# DSG4, Desmoglein-4, Homo sapiens

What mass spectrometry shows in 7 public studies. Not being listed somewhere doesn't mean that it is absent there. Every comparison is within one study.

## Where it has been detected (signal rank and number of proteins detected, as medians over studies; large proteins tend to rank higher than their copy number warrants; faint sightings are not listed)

hair shaft [rank 21 of 440 (3 studies, 18 to 37)]
HaCaT cells [rank 2300 of 3900 (1 study)]
colon organoids [rank 3300 of 7500 (1 study)]

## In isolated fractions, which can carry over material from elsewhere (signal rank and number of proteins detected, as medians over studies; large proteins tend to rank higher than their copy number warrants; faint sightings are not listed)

HaCaT cells, culture medium [rank 120 of 1200 (2 studies, 70 to 170)]

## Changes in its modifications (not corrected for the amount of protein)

S760 phosphorylation (Q86SJ6): human HaCaT cells; 10% serum (10 min) vs untreated: 7.5-fold higher (n=4)